BICD2 BICD cargo adaptor 2, Bos taurus

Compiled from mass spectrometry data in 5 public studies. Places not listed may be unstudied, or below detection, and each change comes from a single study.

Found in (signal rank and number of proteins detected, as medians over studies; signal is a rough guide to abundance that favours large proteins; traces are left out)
- testis; #1200 of 4400 (1 study)
- MDBK cells; #1000 of 3100 (1 study)
- MDBK cells (Bos taurus with Caprine alphaherpesvirus 1); #1100 of 3100 (1 study)
- rumen epithelium; #1400 of 3000 (1 study)
- myoblasts; #2300 of 4800 (1 study)
- kidney; #2600 of 5200 (1 study)